Drosophila melanogaster NHP2, H/ACA ribonucleoprotein complex subunit 2 [Q9V3U2]

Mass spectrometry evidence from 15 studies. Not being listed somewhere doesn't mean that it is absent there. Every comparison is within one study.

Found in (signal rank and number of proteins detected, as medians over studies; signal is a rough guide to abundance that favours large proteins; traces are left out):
• S2 cells  rank 580 of 1400 (1 study)
• S2 cells (Drosophila melanogaster with Cricket paralysis virus)  rank 590 of 1400 (1 study)
• male accessory gland  rank 940 of 1500 (1 study)
• embryo  rank 1100 of 1600 (1 study)
• midgut  rank 1400 of 2400 (1 study)
• whole body  rank 2300 of 4900 (2 studies, 1500 to 3000)
• preblastoderm embryo extract  rank 1600 of 2500 (1 study)
• S2R+ cells  rank 2200 of 4200 (1 study)
• testis  rank 2700 of 5700 (1 study)
• head  rank 2900 of 5800 (2 studies, 2800 to 3000)
• prepupa  rank 3900 of 6900 (1 study)

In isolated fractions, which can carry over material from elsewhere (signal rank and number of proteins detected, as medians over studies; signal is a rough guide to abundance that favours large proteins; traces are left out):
• L2-4 cells, chromatin  rank 140 of 3400 (1 study)
• L2-4 cells, final pellet  rank 150 of 3300 (1 study)
• embryo, nucleus  rank 200 of 3600 (1 study)
• L2-4 cells, soluble nuclear extract  rank 420 of 3800 (1 study)
• Kc167 cells, nucleus  rank 470 of 3600 (1 study)
• L2-4 cells, membranes  rank 570 of 3900 (1 study)
• L2-4 cells, cytoplasm  rank 540 of 3300 (1 study)

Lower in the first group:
• salm knockdown vs wild type, in indirect flight muscles of adult Drosophila melanogaster: 2.4-fold (n=2)

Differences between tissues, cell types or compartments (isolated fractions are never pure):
• jump muscle vs flight muscle, in Drosophila melanogaster: 5.1-fold lower (n=2)